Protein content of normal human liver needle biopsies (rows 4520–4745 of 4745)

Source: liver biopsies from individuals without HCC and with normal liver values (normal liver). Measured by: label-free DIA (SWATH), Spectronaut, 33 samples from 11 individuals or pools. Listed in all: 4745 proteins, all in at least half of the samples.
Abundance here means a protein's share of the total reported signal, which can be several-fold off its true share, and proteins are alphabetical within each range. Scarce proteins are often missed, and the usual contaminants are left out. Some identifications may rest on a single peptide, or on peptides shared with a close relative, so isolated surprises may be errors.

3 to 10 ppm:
gene_name	name
ABHD15	Protein ABHD15
ACAP2	Arf-GAP with coiled-coil, ANK repeat and PH domain-containing protein 2
AKAP8L	A-kinase anchor protein 8-like
APOA5	Apolipoprotein A-V
AQR	RNA helicase aquarius
BAG3	BAG family molecular chaperone regulator 3
BOP1	Ribosome biogenesis protein BOP1
BYSL	Bystin
C17orf75	Protein Njmu-R1
C1orf50	Uncharacterized protein C1orf50
CA3	Carbonic anhydrase 3
CAB39L	Calcium-binding protein 39-like
CAPN7	Calpain-7
CDC37L1	Hsp90 co-chaperone Cdc37-like 1
CFDP1	Craniofacial development protein 1
CHN2	Beta-chimaerin
CKAP5	Cytoskeleton-associated protein 5
CLN6	Ceroid-lipofuscinosis neuronal protein 6
CNOT10	CCR4-NOT transcription complex subunit 10
CPB2	Carboxypeptidase B2
CSTF3	Cleavage stimulation factor subunit 3
CWC22	Pre-mRNA-splicing factor CWC22 homolog
CYGB	Cytoglobin
DDX50	ATP-dependent RNA helicase DDX50
DDX54	ATP-dependent RNA helicase DDX54
DDX60	Probable ATP-dependent RNA helicase DDX60
DIDO1	Death-inducer obliterator 1
DIS3L2	DIS3-like exonuclease 2
DNAJC2	DnaJ homolog subfamily C member 2
DNTTIP2	Deoxynucleotidyltransferase terminal-interacting protein 2
DYNLT1	Dynein light chain Tctex-type 1
EIF4E2	Eukaryotic translation initiation factor 4E type 2
ELMO1	Engulfment and cell motility protein 1
ELOVL1	Very long chain fatty acid elongase 1
ERAP2	Endoplasmic reticulum aminopeptidase 2
EXOC5	Exocyst complex component 5
FADS1	Acyl-CoA (8-3)-desaturase
FAM98C	Protein FAM98C
FBLN5	Fibulin-5
FBXO9	F-box only protein 9
FCN1	Ficolin-1
FCN3	Ficolin-3
FES	Tyrosine-protein kinase Fes/Fps
FETUB	Fetuin-B
FPGT	Fucose-1-phosphate guanylyltransferase
GET4	Golgi to ER traffic protein 4 homolog
GIMAP5	GTPase IMAP family member 5
GNL3	Guanine nucleotide-binding protein-like 3
GTPBP4	GTP-binding protein 4
HLA-DPB1	HLA class II histocompatibility antigen, DP beta 1 chain
IGF2	Insulin-like growth factor 2
INTS3	Integrator complex subunit 3
IREB2	Iron-responsive element-binding protein 2
IRF2BP2	Interferon regulatory factor 2-binding protein 2
KLC1	Kinesin light chain 1
LDLR	Low-density lipoprotein receptor
LDLRAP1	Low density lipoprotein receptor adapter protein 1
LIG3	DNA ligase 3
LUC7L	Putative RNA-binding protein Luc7-like 1
LYRM9	LYR motif-containing protein 9
MAEA	E3 ubiquitin-protein transferase MAEA
MAP3K20	Mitogen-activated protein kinase kinase kinase 20
MBP	Myelin basic protein
MCUR1	Mitochondrial calcium uniporter regulator 1
MELTF	Melanotransferrin
MMP9	Matrix metalloproteinase-9
MTPAP	Poly(A) RNA polymerase, mitochondrial
MYH8	Myosin-8
NAT1	Arylamine N-acetyltransferase 1
NBN	Nibrin
NDUFAF1	Complex I intermediate-associated protein 30, mitochondrial
NDUFAF4	NADH dehydrogenase [ubiquinone] 1 alpha subcomplex assembly factor 4
NEK7	Serine/threonine-protein kinase Nek7
NOP10	H/ACA ribonucleoprotein complex subunit 3
NOSIP	Nitric oxide synthase-interacting protein
NUB1	NEDD8 ultimate buster 1
NUDCD3	NudC domain-containing protein 3
NUDT7	Peroxisomal coenzyme A diphosphatase NUDT7
NUP107	Nuclear pore complex protein Nup107
NUP43	Nucleoporin Nup43
PACS1	Phosphofurin acidic cluster sorting protein 1
PAM16	Mitochondrial import inner membrane translocase subunit TIM16
PHF3	PHD finger protein 3
PID1	PTB-containing, cubilin and LRP1-interacting protein
PLA2G12A	Group XIIA secretory phospholipase A2
PPIC	Peptidyl-prolyl cis-trans isomerase C
PPP1R11	E3 ubiquitin-protein ligase PPP1R11
PPP1R9B	Neurabin-2
PPP4R1	Serine/threonine-protein phosphatase 4 regulatory subunit 1
PRORP	Mitochondrial ribonuclease P catalytic subunit
PRPF38A	Pre-mRNA-splicing factor 38A
PSME4	Proteasome activator complex subunit 4
PYHIN1	Pyrin and HIN domain-containing protein 1
RAB4A	Ras-related protein Rab-4A
RARS2	Probable arginine--tRNA ligase, mitochondrial
RBBP6	E3 ubiquitin-protein ligase RBBP6
REPIN1	DNA-binding protein REPIN1
REPS2	RalBP1-associated Eps domain-containing protein 2
RFC1	Replication factor C subunit 1
RGS10	Regulator of G-protein signaling 10
RING1	E3 ubiquitin-protein ligase RING1
RPF2	Ribosome production factor 2 homolog
SARAF	Store-operated calcium entry-associated regulatory factor
SCYL3	Protein-associating with the carboxyl-terminal domain of ezrin
SERPINA7	Thyroxine-binding globulin
SH3KBP1	SH3 domain-containing kinase-binding protein 1
SLC27A1	Long-chain fatty acid transport protein 1
SLC38A10	Solute carrier family 38 member 10
SLC4A1AP	Kanadaptin
SLC66A2	Solute carrier family 66 member 2
SMNDC1	Survival of motor neuron-related-splicing factor 30
SPRYD7	SPRY domain-containing protein 7
SRBD1	S1 RNA-binding domain-containing protein 1
STX8	Syntaxin-8
SYMPK	Symplekin
SYNE3	Nesprin-3
TAB1	TGF-beta-activated kinase 1 and MAP3K7-binding protein 1
TBCD	Tubulin-specific chaperone D
THOC2	THO complex subunit 2
TIA1	Cytotoxic granule associated RNA binding protein TIA1
TMLHE	Trimethyllysine dioxygenase, mitochondrial
TOM1L2	TOM1-like protein 2
TPRG1L	Tumor protein p63-regulated gene 1-like protein
TRAFD1	TRAF-type zinc finger domain-containing protein 1
TRAPPC11	Trafficking protein particle complex subunit 11
TRIP11	Thyroid receptor-interacting protein 11
TRMT11	tRNA (guanine(10)-N(2))-methyltransferase TRMT11
TSPAN31	Tetraspanin-31
UBE2O	(E3-independent) E2 ubiquitin-conjugating enzyme
UBXN8	UBX domain-containing protein 8
UNG	Uracil-DNA glycosylase
USP19	Ubiquitin carboxyl-terminal hydrolase 19
VPS53	Vacuolar protein sorting-associated protein 53 homolog
VSIG4	V-set and immunoglobulin domain-containing protein 4
VWA5A	von Willebrand factor A domain-containing protein 5A
VWF	von Willebrand factor
WASHC3	WASH complex subunit 3
WFS1	Wolframin
XIAP	E3 ubiquitin-protein ligase XIAP
ZKSCAN1	Zinc finger protein with KRAB and SCAN domains 1
ZNF146	Zinc finger protein OZF
ZNF22	Zinc finger protein 22

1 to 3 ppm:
gene	description
AHCTF1	Protein ELYS
ALPK3	Alpha-protein kinase 3
ANGPTL3	Angiopoietin-related protein 3
ANKRD44	Serine/threonine-protein phosphatase 6 regulatory ankyrin repeat subunit B
APOBR	Apolipoprotein B receptor
ASCC2	Activating signal cointegrator 1 complex subunit 2
ATG12	Ubiquitin-like protein ATG12
ATP2B2	Plasma membrane calcium-transporting ATPase 2
AVEN	Cell death regulator Aven
BAZ1B	Tyrosine-protein kinase BAZ1B
BIRC6	Dual E2 ubiquitin-conjugating enzyme/E3 ubiquitin-protein ligase BIRC6
C1orf174	UPF0688 protein C1orf174
CDC73	Parafibromin
CEP131	Centrosomal protein of 131 kDa
CIBAR1	CBY1-interacting BAR domain-containing protein 1
CLASP1	CLIP-associating protein 1
CLCN5	H(+)/Cl(-) exchange transporter 5
CNOT9	CCR4-NOT transcription complex subunit 9
COIL	Coilin
CPM	Carboxypeptidase M
CTCF	Transcriptional repressor CTCF
DNAJC17	DnaJ homolog subfamily C member 17
ELP6	Elongator complex protein 6
EXD2	Exonuclease 3'-5' domain-containing protein 2
F5	Coagulation factor V
FDX2	Ferredoxin-2, mitochondrial
FYB2	FYN-binding protein 2
GABARAPL2	Gamma-aminobutyric acid receptor-associated protein-like 2
GDAP2	Ganglioside-induced differentiation-associated protein 2
GPS2	G protein pathway suppressor 2
GTF3C5	General transcription factor 3C polypeptide 5
GUCY1B1	Guanylate cyclase soluble subunit beta-1
HEXIM2	Protein HEXIM2
HVCN1	Voltage-gated hydrogen channel 1
IFIT2	Interferon-induced protein with tetratricopeptide repeats 2
INPP5K	Inositol polyphosphate 5-phosphatase K
INTS14	Integrator complex subunit 14
IWS1	Protein IWS1 homolog
KIF21A	Kinesin-like protein KIF21A
LPCAT1	Lysophosphatidylcholine acyltransferase 1
MCM4	DNA replication licensing factor MCM4
MECOM	Histone-lysine N-methyltransferase MECOM
MICAL2	[F-actin]-monooxygenase MICAL2
MINK1	Misshapen-like kinase 1
MPG	DNA-3-methyladenine glycosylase
MSH6	DNA mismatch repair protein Msh6
MTFMT	Methionyl-tRNA formyltransferase, mitochondrial
MTMR1	Phosphatidylinositol-3-phosphate phosphatase MTMR1
MZT2A	Mitotic-spindle organizing protein 2A
NADSYN1	Glutamine-dependent NAD(+) synthetase
NCOR1	Nuclear receptor corepressor 1
NELFA	Negative elongation factor A
NELFE	Negative elongation factor E
NRBP1	Nuclear receptor-binding protein
NRP2	Neuropilin-2
OTUD7B	OTU domain-containing protein 7B
P2RX4	P2X purinoceptor 4
PAPOLA	Poly(A) polymerase alpha
PDCD11	Protein RRP5 homolog
PDE3B	cGMP-inhibited 3',5'-cyclic phosphodiesterase 3B
PIGR	Polymeric immunoglobulin receptor
PNO1	RNA-binding protein PNO1
PPAN	Suppressor of SWI4 1 homolog
PRRC2A	Protein PRRC2A
PTPN18	Tyrosine-protein phosphatase non-receptor type 18
PWP2	Periodic tryptophan protein 2 homolog
RALGAPB	Ral GTPase-activating protein subunit beta
RAPGEF1	Rap guanine nucleotide exchange factor 1
RBM22	Pre-mRNA-splicing factor RBM22
RBM27	RNA-binding protein 27
RRP15	RRP15-like protein
RSRC2	Arginine/serine-rich coiled-coil protein 2
SBF1	Myotubularin-related protein 5
SCARF1	Scavenger receptor class F member 1
SLC43A2	Large neutral amino acids transporter small subunit 4
SMAD4	Mothers against decapentaplegic homolog 4
SP3	Transcription factor Sp3
STAG2	Cohesin subunit SA-2
STX16	Syntaxin-16
TRIM38	E3 ubiquitin-protein ligase TRIM38
UBR3	E3 ubiquitin-protein ligase UBR3
WDR3	WD repeat-containing protein 3
ZC3H7A	Zinc finger CCCH domain-containing protein 7A
ZFPL1	Zinc finger protein-like 1